Jejunal versus proximal colonic mucus proteins in pig (TMT) (1 to 236 of 473)

Mucus was scraped from the middle of the small intestine (jejunum) and from the proximal colon of slaughter pigs, and the two were compared by TMT proteomics. The jejunum is the main site of nutrient absorption. The colon absorbs water and carries a thick mucin layer over a dense microbiota.

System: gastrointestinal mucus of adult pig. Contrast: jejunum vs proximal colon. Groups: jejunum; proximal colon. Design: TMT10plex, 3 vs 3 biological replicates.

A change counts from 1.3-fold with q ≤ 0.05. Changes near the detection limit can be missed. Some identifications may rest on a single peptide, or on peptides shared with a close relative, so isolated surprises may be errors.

Of 4085 proteins compared, 270 were higher and 203 lower in “jejunum” than in “proximal colon”.

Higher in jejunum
  SLC2A2 – Solute carrier family 2, facilitated glucose transporter member 2 — 4.4x, 3/3 agree, q=0.002
  LOC100739218 – Uncharacterized protein — 3.9x, 3/3 agree, q=0.001
  KRT8 – Keratin, type II cytoskeletal 8 isoform 2 — 3.8x, 3/3 agree, q=0.0004
  OAT – Uncharacterized protein — 3.8x, 3/3 agree, q=0.002
  SMIM24 – Uncharacterized protein — 3.6x, 3/3 agree, q=0.02
  FABP2 – Fatty acid-binding protein, intestinal — 3.3x, 3/3 agree, q=0.02
  CA13 – Carbonic anhydrase 13 — 3.3x, 3/3 agree, q=0.003
  SLC5A1 – Sodium/glucose cotransporter 1 — 3.2x, 3/3 agree, q=0.005
  CES3 – Carboxylic ester hydrolase — 3.1x, 3/3 agree, q=0.004
  DCTN6 – Dynactin subunit 6 — 3.1x, 3/3 agree, q=0.003
  GLOD5 – Glyoxalase domain containing 5 — 2.9x, 3/3 agree, q=0.001
  SLC27A4 – Solute carrier family 27 member 4 — 2.9x, 3/3 agree, q=0.02
  BTNL2 – Butyrophilin like 2 — 2.8x, 3/3 agree, q=0.001
  RBP2 – Retinol-binding protein 2 — 2.7x, 3/3 agree, q=0.03
  MTTP – Microsomal triglyceride transfer protein large subunit — 2.7x, 3/3 agree, q=0.005
  AQP1 – Aquaporin-1 — 2.6x, 3/3 agree, q=0.002
  GBA3 – Glucosylceramidase beta 3 (gene/pseudogene) — 2.6x, 3/3 agree, q=0.003
  OTC – Ornithine carbamoyltransferase, mitochondrial — 2.5x, 3/3 agree, q=0.0008
  EPB41L3 – Erythrocyte membrane protein band 4.1 like 3 — 2.5x, 3/3 agree, q=0.007
  APOC3 – Apolipoprotein C-III — 2.5x, 3/3 agree, q=0.04
  LOC100625897 – Lactase/phlorizin hydrolase — 2.5x, 3/3 agree, q=0.002
  ALDOB – Fructose-bisphosphate aldolase — 2.5x, 3/3 agree, q=0.009
  TRIM31 – Uncharacterized protein — 2.4x, 3/3 agree, q=0.002
  HIST1H1E – Histone cluster 1 H1 family member e — 2.3x, 3/3 agree, q=0.01
  A0A287AQ65 – B30.2/SPRY domain-containing protein — 2.3x, 3/3 agree, q=0.01
  CPS1 – Carbamoyl-phosphate synthase 1 — 2.3x, 3/3 agree, q=0.002
  LGALS2 – Galectin — 2.2x, 3/3 agree, q=0.002
  FILIP1L – Filamin A interacting protein 1 like — 2.2x, 3/3 agree, q=0.006
  SDSL – Serine dehydratase like — 2.2x, 3/3 agree, q=0.02
  ACE2 – Angiotensin-converting enzyme — 2.1x, 3/3 agree, q=0.006
  MGAM – Maltase-glucoamylase — 2.1x, 3/3 agree, q=0.003
  ANXA13 – Annexin — 2.1x, 3/3 agree, q=0.004
  UCHL3 – Ubiquitin carboxyl-terminal hydrolase isozyme L3 — 2.1x, 3/3 agree, q=0.02
  HKDC1 – Hexokinase domain containing 1 — 2.1x, 3/3 agree, q=0.006
  A0A287ACN1 – B30.2/SPRY domain-containing protein — 2.1x, 3/3 agree, q=0.002
  TCN1 – Transcobalamin-1 — 2x, 3/3 agree, q=0.0004
  SI – Sucrase-isomaltase, intestinal — 2x, 3/3 agree, q=0.003
  PDZK1 – PDZ domain containing 1 — 2x, 3/3 agree, q=0.005
  CEACAM18 – Carcinoembryonic antigen-related cell adhesion molecule 18 — 2x, 3/3 agree, q=0.008
  TKFC – Triokinase/FMN cyclase — 2x, 3/3 agree, q=0.02
  LAD1 – Uncharacterized protein — 2x, 3/3 agree, q=0.02
  PLIN3 – Perilipin — 2x, 3/3 agree, q=0.03
  LOC100157017 – Uncharacterized protein — 2x, 3/3 agree, q=0.005
  CASP3 – Caspase-3 — 2x, 3/3 agree, q=0.004
  SERHL2 – Serine hydrolase like 2 — 2x, 3/3 agree, q=0.003
  HMGA1 – High mobility group AT-hook 1 — 1.9x, 3/3 agree, q=0.02
  PAFAH1B3 – Platelet activating factor acetylhydrolase 1b catalytic subunit 3 — 1.9x, 3/3 agree, q=0.01
  HIST1H1D – Histone cluster 1 H1 family member d — 1.9x, 3/3 agree, q=0.01
  SLC2A5 – Solute carrier family 2 member 5 — 1.9x, 3/3 agree, q=0.008
  SLC9A3R1 – Na(+)/H(+) exchange regulatory cofactor NHE-RF — 1.9x, 3/3 agree, q=0.03
  LCT – Uncharacterized protein — 1.9x, 3/3 agree, q=0.02
  ENPEP – Glutamyl aminopeptidase — 1.9x, 3/3 agree, q=0.002
  TM4SF4 – Transmembrane 4 L six family member 4 — 1.9x, 3/3 agree, q=0.01
  EPS8L3 – EPS8 like 3 — 1.9x, 3/3 agree, q=0.006
  NPC1L1 – NPC1 like intracellular cholesterol transporter 1 — 1.9x, 3/3 agree, q=0.003
  A0A287B8F8 – Ribosomal_L18A domain-containing protein — 1.9x, 3/3 agree, q=0.007
  A0A286ZNH2 – Glutathione S-transferase — 1.9x, 3/3 agree, q=0.01
  GZMH – Peptidase S1 domain-containing protein — 1.9x, 3/3 agree, q=0.002
  PLS1 – Plastin 1 — 1.9x, 3/3 agree, q=0.02
  SLC7A9 – Solute carrier family 7 member 9 — 1.9x, 3/3 agree, q=0.007
  CES1 – Uncharacterized protein — 1.9x, 3/3 agree, q=0.006
  ANPEP – Aminopeptidase — 1.9x, 3/3 agree, q=0.002
  BCL2L15 – AP complex subunit beta — 1.9x, 3/3 agree, q=0.003
  VIL1 – Villin-1 — 1.9x, 3/3 agree, q=0.002
  ABAT – 4-aminobutyrate aminotransferase, mitochondrial — 1.8x, 3/3 agree, q=0.001
  SCP2 – Uncharacterized protein — 1.8x, 3/3 agree, q=0.02
  SLC28A1 – Sodium/nucleoside cotransporter 1 — 1.8x, 3/3 agree, q=0.001
  GZMA – Granzyme A — 1.8x, 3/3 agree, q=0.002
  SCIN – Adseverin — 1.8x, 3/3 agree, q=0.002
  BDH2 – 3-hydroxybutyrate dehydrogenase 2 — 1.8x, 3/3 agree, q=0.003
  LOC100513868 – Uncharacterized protein — 1.8x, 3/3 agree, q=0.003
  DHRS1 – Dehydrogenase/reductase 1 — 1.8x, 3/3 agree, q=0.01
  THOC5 – THO complex 5 — 1.8x, 3/3 agree, q=0.005
  LOC102158214 – Butyrophilin subfamily 1 member A1 isoform X1 — 1.8x, 3/3 agree, q=0.002
  HMGN2 – Non-histone chromosomal protein HMG-17 — 1.8x, 3/3 agree, q=0.02
  LOC110259135 – Acyltransferase — 1.8x, 3/3 agree, q=0.02
  MME – Neprilysin — 1.8x, 3/3 agree, q=0.009
  MAOB – Amine oxidase — 1.7x, 3/3 agree, q=0.002
  FAAH – Fatty-acid amide hydrolase 1 — 1.7x, 3/3 agree, q=0.003
  PLB1 – Phospholipase B1 — 1.7x, 3/3 agree, q=0.002
  ACSL5 – Acyl-CoA synthetase long chain family member 5 — 1.7x, 3/3 agree, q=0.02
  SLC51A – Solute carrier family 51 alpha subunit — 1.7x, 3/3 agree, q=0.01
  COX7A1 – Cytochrome c oxidase subunit 7A1, mitochondrial — 1.7x, 3/3 agree, q=0.01
  ABCG2 – Broad substrate-specificity ATP-binding cassette transporter ABCG2 — 1.7x, 3/3 agree, q=0.004
  MEP1B – Meprin A subunit beta — 1.7x, 3/3 agree, q=0.02
  GCDH – Glutaryl-CoA dehydrogenase, mitochondrial — 1.7x, 3/3 agree, q=0.02
  Q29550 – Liver carboxylesterase — 1.7x, 3/3 agree, q=0.007
  APOA4 – Apolipoprotein A-IV — 1.7x, 3/3 agree, q=0.05
  LDHA – L-lactate dehydrogenase A chain — 1.7x, 3/3 agree, q=0.01
  CHMP5 – Uncharacterized protein — 1.7x, 3/3 agree, q=0.01
  LOC100512174 – Novel protein similar to butyrophilin family proteins — 1.7x, 3/3 agree, q=0.004
  SLC13A2 – Uncharacterized protein — 1.7x, 3/3 agree, q=0.003
  ACADL – Long-chain specific acyl-CoA dehydrogenase, mitochondrial — 1.7x, 3/3 agree, q=0.002
  TDP2 – Tyrosyl-DNA phosphodiesterase 2 — 1.7x, 3/3 agree, q=0.01
  MDH2 – Malate dehydrogenase, mitochondrial — 1.7x, 3/3 agree, q=0.01
  TMEM236 – Transmembrane protein 236 — 1.7x, 3/3 agree, q=0.007
  XPNPEP1 – X-prolyl aminopeptidase (Aminopeptidase P) 1, soluble — 1.7x, 3/3 agree, q=0.006
  ISG15 – Ubiquitin-like modifier — 1.7x, 3/3 agree, q=0.008
  PAPSS2 – 3'-phosphoadenosine 5'-phosphosulfate synthase 2 — 1.7x, 3/3 agree, q=0.05
  ALDH9A1 – 4-trimethylaminobutyraldehyde dehydrogenase — 1.7x, 3/3 agree, q=0.002
  HSPE1 – Uncharacterized protein — 1.7x, 3/3 agree, q=0.008
  HMGB2 – High mobility group protein B2 — 1.7x, 3/3 agree, q=0.003
  GSDMB – Gasdermin B — 1.6x, 3/3 agree, q=0.005
  HSD17B11 – Hydroxysteroid 17-beta dehydrogenase 11 — 1.6x, 3/3 agree, q=0.02
  RGN – Regucalcin — 1.6x, 3/3 agree, q=0.008
  MAOA – Amine oxidase [flavin-containing] A — 1.6x, 3/3 agree, q=0.009
  A0A287B262 – Uncharacterized protein — 1.6x, 3/3 agree, q=0.02
  ASC – Apoptosis-associated speck-like protein containing a CARD — 1.6x, 3/3 agree, q=0.004
  MYO1A – Myosin IA — 1.6x, 3/3 agree, q=0.003
  PTGR1 – Prostaglandin reductase 1 — 1.6x, 3/3 agree, q=0.005
  UNC5CL – UNC5C-like protein — 1.6x, 3/3 agree, q=0.03
  ACAA1 – 3-ketoacyl-CoA thiolase, peroxisomal isoform X1 — 1.6x, 3/3 agree, q=0.008
  LPCAT3 – Lysophosphatidylcholine acyltransferase 3 — 1.6x, 3/3 agree, q=0.004
  GSTK1 – Glutathione S-transferase kappa — 1.6x, 3/3 agree, q=0.005
  GLUD1 – Glutamate dehydrogenase 1, mitochondrial — 1.6x, 3/3 agree, q=0.003
  APOB – Apolipoprotein B — 1.6x, 3/3 agree, q=0.008
  AK3 – Adenylate kinase 3 — 1.6x, 3/3 agree, q=0.02
  ERH – Enhancer of rudimentary homolog — 1.6x, 3/3 agree, q=0.01

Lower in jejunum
  PGLYRP1 – Peptidoglycan-recognition protein — 3.1x, 3/3 agree, q=0.005
  LOC100621820 – Peptidase S1 domain-containing protein — 2.8x, 3/3 agree, q=0.03
  ERO1B – Endoplasmic reticulum oxidoreductase 1 beta — 2.8x, 3/3 agree, q=0.04
  B3GNT3 – Hexosyltransferase — 2.8x, 3/3 agree, q=0.01
  SLC16A1 – Solute carrier family 16 member 1 — 2.7x, 3/3 agree, q=0.0008
  LPIN2 – Lipin 2 — 2.6x, 3/3 agree, q=0.003
  FTL – Ferritin light chain — 2.5x, 3/3 agree, q=0.002
  PTMA – Prothymosin alpha — 2.3x, 3/3 agree, q=0.01
  TSPAN1 – Tetraspanin — 2.3x, 3/3 agree, q=0.003
  SULT1E1 – Sulfotransferase — 2.3x, 3/3 agree, q=0.005
  LOC100513844 – Glyco_tran_10_N domain-containing protein — 2.2x, 3/3 agree, q=0.007
  S100A12 – Protein S100-A12 — 2.2x, 3/3 agree, q=0.005
  AZU1 – Azurocidin — 2.2x, 3/3 agree, q=0.004
  TMEM87B – Transmembrane protein 87B — 2.1x, 3/3 agree, q=0.01
  DUOXA2 – Uncharacterized protein — 2.1x, 3/3 agree, q=0.001
  OGN – Osteoglycin — 2.1x, 3/3 agree, q=0.02
  CD81 – CD81 molecule — 2.1x, 3/3 agree, q=0.009
  LOC110255209 – LRRC37A/B like protein 1 C-terminal domain-containing protein — 2.1x, 3/3 agree, q=0.01
  BSG – Uncharacterized protein — 2.1x, 3/3 agree, q=0.003
  S100A8 – Protein S100 — 2x, 3/3 agree, q=0.007
  B4GALT4 – Beta-1,4-galactosyltransferase 4 — 2x, 3/3 agree, q=0.005
  GPX2 – Glutathione peroxidase — 2x, 3/3 agree, q=0.01
  CD63 – CD63 molecule — 2x, 3/3 agree, q=0.01
  CAV1 – Caveolin — 1.9x, 3/3 agree, q=0.009
  STOM – Stomatin — 1.9x, 3/3 agree, q=0.006
  ATP6V0C – Uncharacterized protein — 1.9x, 3/3 agree, q=0.005
  GCNT3 – Beta-1,3-galactosyl-O-glycosyl-glycoprotein beta-1,6-N-acetylglucosaminyltransferase 3 — 1.9x, 3/3 agree, q=0.01
  ATP13A5 – Cation-transporting ATPase — 1.9x, 3/3 agree, q=0.02
  CA1 – Carbonic anhydrase 1 — 1.9x, 3/3 agree, q=0.006
  ANXA1 – Annexin — 1.9x, 3/3 agree, q=0.005
  SERPINH1 – SERPIN domain-containing protein — 1.9x, 3/3 agree, q=0.001
  CEACAM21 – Carcinoembryonic antigen-related cell adhesion molecule 21 — 1.9x, 3/3 agree, q=0.01
  BPI – Bactericidal permeability increasing protein — 1.9x, 3/3 agree, q=0.008
  MAP3K11 – Mitogen-activated protein kinase kinase kinase — 1.9x, 3/3 agree, q=0.02
  INF2 – Uncharacterized protein — 1.9x, 3/3 agree, q=0.001
  P15175 – Cathelin — 1.8x, 3/3 agree, q=0.05
  NOVA1 – NOVA alternative splicing regulator 1 — 1.8x, 3/3 agree, q=0.01
  COL6A2 – Collagen type VI alpha 2 chain — 1.8x, 3/3 agree, q=0.02
  EPB41L2 – Erythrocyte membrane protein band 4.1 like 2 — 1.8x, 3/3 agree, q=0.008
  OLFM4 – Olfactomedin 4 — 1.8x, 3/3 agree, q=0.01
  RETN – Resistin — 1.8x, 3/3 agree, q=0.008
  GPNMB – Glycoprotein nmb — 1.8x, 3/3 agree, q=0.005
  FTH1 – Ferritin — 1.8x, 3/3 agree, q=0.002
  CTSZ – Cathepsin Z — 1.8x, 3/3 agree, q=0.02
  TGM2 – Transglutaminase 2 — 1.8x, 3/3 agree, q=0.01
  TYW5 – tRNA wybutosine-synthesizing protein 5 — 1.8x, 3/3 agree, q=0.004
  ST6GALNAC6 – Uncharacterized protein — 1.7x, 3/3 agree, q=0.02
  RAB3B – RAB3B, member RAS oncogene family — 1.7x, 3/3 agree, q=0.01
  TNS3 – Tensin 3 — 1.7x, 3/3 agree, q=0.01
  ARSB – Arylsulfatase B — 1.7x, 3/3 agree, q=0.01
  SMPDL3A – Acid sphingomyelinase-like phosphodiesterase — 1.7x, 3/3 agree, q=0.01
  S100A9 – Uncharacterized protein — 1.7x, 3/3 agree, q=0.009
  B4GALT5 – Beta-1,4-galactosyltransferase 5 — 1.7x, 3/3 agree, q=0.04
  SERPINB5 – Serpin B5 — 1.7x, 3/3 agree, q=0.02
  DCLRE1A – DNA cross-link repair 1A — 1.7x, 3/3 agree, q=0.004
  HAT1 – Histone acetyltransferase 1 — 1.7x, 3/3 agree, q=0.002
  DUOX2 – Dual oxidase 2 — 1.7x, 3/3 agree, q=0.002
  EXOC6 – Exocyst complex component 6 — 1.7x, 3/3 agree, q=0.03
  DMBT1 – Scavenger receptor cysteine-rich domain-containing protein DMBT1 — 1.7x, 3/3 agree, q=0.02
  FABP4 – Fatty acid-binding protein, adipocyte — 1.7x, 3/3 agree, q=0.02
  FAM107A – Uncharacterized protein — 1.7x, 3/3 agree, q=0.02
  PLPP1 – Phospholipid phosphatase 1 — 1.7x, 3/3 agree, q=0.01
  LOC396790 – Olfactory receptor — 1.7x, 3/3 agree, q=0.01
  CYBB – NADPH oxidase 2 — 1.7x, 3/3 agree, q=0.007
  GM2A – GM2 ganglioside activator — 1.7x, 3/3 agree, q=0.003
  Q69DK8 – Complement C1s subcomponent — 1.7x, 3/3 agree, q=0.02
  ATP1B3 – Sodium/potassium-transporting ATPase subunit beta — 1.7x, 3/3 agree, q=0.03
  LOC100153139 – HLA class II histocompatibility antigen, DRB1-4 beta chain isoform X2 — 1.7x, 3/3 agree, q=0.007
  LTF – Lactotransferrin — 1.7x, 3/3 agree, q=0.002
  SLA-DMA – Major histocompatibility complex, class II, DM alpha — 1.7x, 3/3 agree, q=0.02
  PIGN – Phosphatidylinositol glycan anchor biosynthesis class N — 1.6x, 3/3 agree, q=0.006
  LGALS1 – Galectin — 1.6x, 3/3 agree, q=0.006
  VIM – Vimentin — 1.6x, 3/3 agree, q=0.02
  GLRX – Glutaredoxin-1 — 1.6x, 3/3 agree, q=0.01
  GALNT12 – Polypeptide N-acetylgalactosaminyltransferase — 1.6x, 3/3 agree, q=0.02
  CYGB – GLOBIN domain-containing protein — 1.6x, 3/3 agree, q=0.04
  ANXA5 – Annexin — 1.6x, 3/3 agree, q=0.01
  SELENBP1 – Selenium binding protein 1 — 1.6x, 3/3 agree, q=0.009
  ZNF598 – Zinc finger protein 598 — 1.6x, 3/3 agree, q=0.03
  PRDX6 – Peroxiredoxin-6 — 1.6x, 3/3 agree, q=0.01
  CTSD – Cathepsin D — 1.6x, 3/3 agree, q=0.03
  cd74 – CD74 antigen — 1.6x, 3/3 agree, q=0.004
  PADI2 – Peptidyl arginine deiminase 2 — 1.6x, 3/3 agree, q=0.002
  DHRS7 – Dehydrogenase/reductase SDR family member 7 isoform 1 — 1.6x, 3/3 agree, q=0.003
  CD163 – Scavenger receptor cysteine-rich type 1 protein M130 — 1.6x, 3/3 agree, q=0.01
  SAMHD1 – SAM and HD domain containing deoxynucleoside triphosphate triphosphohydrolase 1 — 1.6x, 3/3 agree, q=0.01
  CASD1 – CAS1 domain containing 1 — 1.6x, 3/3 agree, q=0.02
  DSTN – Destrin — 1.6x, 3/3 agree, q=0.03
  RAB39B – RAB39B, member RAS oncogene family — 1.6x, 3/3 agree, q=0.05
  DPYSL4 – Dihydropyrimidinase like 4 — 1.6x, 3/3 agree, q=0.04
  RRP9 – Ribosomal RNA processing 9, U3 small nucleolar RNA binding protein — 1.6x, 3/3 agree, q=0.02
  ITGAV – Integrin subunit alpha V — 1.6x, 3/3 agree, q=0.02
  KRT18 – Keratin 18 — 1.6x, 3/3 agree, q=0.008
  CAPN2 – Calpain-2 catalytic subunit — 1.6x, 3/3 agree, q=0.04
  SLA-DRA1 – MHC class II antigen — 1.6x, 3/3 agree, q=0.01
  HK1 – Uncharacterized protein — 1.6x, 3/3 agree, q=0.02
  BPIFB1 – BPI fold containing family B member 1 — 1.6x, 3/3 agree, q=0.04
  IKBIP – IKBKB interacting protein — 1.6x, 3/3 agree, q=0.005
  GNL1 – CP-type G domain-containing protein — 1.6x, 3/3 agree, q=0.003
  GUCA2B – Guanylate cyclase activator 2B — 1.5x, 3/3 agree, q=0.01
  CREM – cAMP responsive element modulator — 1.5x, 3/3 agree, q=0.003
  SNX8 – Sorting nexin 8 — 1.5x, 3/3 agree, q=0.04
  ITGA5 – Integrin subunit alpha 5 — 1.5x, 3/3 agree, q=0.01
  ASAH1 – N-acylsphingosine amidohydrolase 1 — 1.5x, 3/3 agree, q=0.01
  C1QB – Complement C1q B chain — 1.5x, 3/3 agree, q=0.03
  CA3 – Carbonic anhydrase 3 — 1.5x, 3/3 agree, q=0.03
  VSNL1 – Visinin like 1 — 1.5x, 3/3 agree, q=0.03
  AKR1B1 – Aldo-keto reductase family 1 member B1 — 1.5x, 3/3 agree, q=0.04
  CD68 – Macrosialin isoform A — 1.5x, 3/3 agree, q=0.02
  NOX1 – NADPH oxidase 1 — 1.5x, 3/3 agree, q=0.007
  VILL – Villin like — 1.5x, 3/3 agree, q=0.02
  CUX1 – Cut like homeobox 1 — 1.5x, 3/3 agree, q=0.01
  GNAO1 – G protein subunit alpha o1 — 1.5x, 3/3 agree, q=0.003
  NAAA – N-acylethanolamine acid amidase — 1.5x, 3/3 agree, q=0.01
  S100A11 – Protein S100-A11 — 1.5x, 3/3 agree, q=0.01
  SMPD4 – Sphingomyelin phosphodiesterase 4 — 1.5x, 3/3 agree, q=0.02
  DENND4C – DENN domain containing 4C — 1.5x, 3/3 agree, q=0.05
  HTRA2 – HtrA serine peptidase 2 — 1.5x, 3/3 agree, q=0.04

The jejunal side is richer in nutrient-uptake and lipid-handling proteins: SLC2A2, SLC5A1, FABP2, RBP2, MTTP, APOA4, APOC3 and lactase. The colonic side has more mucin-glycosylation enzymes (B3GNT3, GCNT3, B4GALT4) and neutrophil proteins such as S100A8, S100A12 and azurocidin. Scraped mucus includes shed epithelial cells, and luminal enzymes can be carried along with it.